Title: (thale cress) hypothetical protein (At3g58660) in Arabidopsis thaliana [AT3G58660]

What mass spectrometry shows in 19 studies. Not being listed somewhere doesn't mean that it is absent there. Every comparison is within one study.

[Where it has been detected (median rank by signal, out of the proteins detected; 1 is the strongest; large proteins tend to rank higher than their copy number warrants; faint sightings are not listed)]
* embryo	no. 630 of 1900 (1 study)
* cell suspension culture	no. 1600 of 4800 (1 study)
* cultured cells	no. 1700 of 4700 (2 studies, 1200 to 2300)
* whole plant	no. 2500 of 5100 (2 studies, 2400 to 2600)
* seedling	no. 2700 of 5400 (4 studies, 1900 to 4300)
* root	no. 3200 of 7100 (4 studies, 1700 to 3400)
* shoot	no. 3400 of 6100 (2 studies, 3200 to 3500)

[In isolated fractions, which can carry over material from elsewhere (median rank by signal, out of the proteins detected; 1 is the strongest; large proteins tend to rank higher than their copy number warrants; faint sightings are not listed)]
* leaf, cell wall	no. 600 of 2300 (1 study)
* cultured cells, clathrin-coated vesicles	no. 910 of 3400 (1 study)

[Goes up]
* phosphate vs phosphate-starved — Arabidopsis thaliana suspension cell cultures — 5.1× (n=4)
* phosphite vs phosphate-starved — Arabidopsis thaliana suspension cell cultures — 2.5× (n=4)
* phosphate vs phosphite — Arabidopsis thaliana suspension cell cultures — 2× (n=4)
* proUBQ10::sfGFP-MfnG (OMY-producing) vs wild type — shoots of 14-day-old Arabidopsis thaliana seedlings grown on MS Gelzan plates — 1.9× (n=3)

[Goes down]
* bpg2-2 mutant vs wild type — 3-day-old Arabidopsis thaliana seedlings — 1.7× (n=3)
* light-grown vs dark-grown — Arabidopsis thaliana cell suspension cultures — 2× (n=4)
* nitrogen starvation vs control with nitrogen — Arabidopsis thaliana Col-0 plants — 11× (n=4)
* nitrogen starvation vs control with nitrogen, in atg5 knockout — Arabidopsis thaliana plants — 18× (n=4)
* nitrogen starvation vs control with nitrogen, in atg7 knockout — Arabidopsis thaliana plants — 29× (n=4)
* nitrogen starvation vs control with nitrogen, in atg8 nine-gene mutant — Arabidopsis thaliana plants — 16× (n=4)

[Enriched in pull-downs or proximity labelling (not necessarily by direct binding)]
* VRN1-FLAG line #37 IP vs IP in wild type without the transgene — anti-FLAG immunoprecipitates from crosslinked nuclei of Arabidopsis thaliana seedlings — 17× (n=2)
* TurboID-ROP6 pull-down vs TurboID-YFP alone, both IAA-treated — streptavidin pull-downs from 7-day-old Arabidopsis thaliana seedlings expressing TurboID-Venus-ROP6 vs streptavidin pull-downs from 7-day-old Arabidopsis thaliana seedlings expressing TurboID-YFP — 2.4× (n=3)